## GPRIN1 G protein regulated inducer of neurite outgrowth 1 in Macaca mulatta

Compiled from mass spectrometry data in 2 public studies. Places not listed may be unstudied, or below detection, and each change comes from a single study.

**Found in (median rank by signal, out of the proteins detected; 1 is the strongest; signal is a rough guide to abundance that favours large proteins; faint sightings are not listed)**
- frontal pole	#860 of 6000 (1 study)
- supramarginal gyrus	#1000 of 6200 (1 study)
- superior temporal gyrus	#1100 of 6000 (1 study)
- hippocampus	#1300 of 5800 (1 study)
- pituitary gland	#1700 of 7200 (1 study)
- hypothalamus	#2400 of 6100 (1 study)

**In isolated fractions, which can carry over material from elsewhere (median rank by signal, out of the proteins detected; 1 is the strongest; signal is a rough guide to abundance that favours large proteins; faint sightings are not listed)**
- prefrontal cortex, heat-stable fraction	#57 of 1200 (1 study)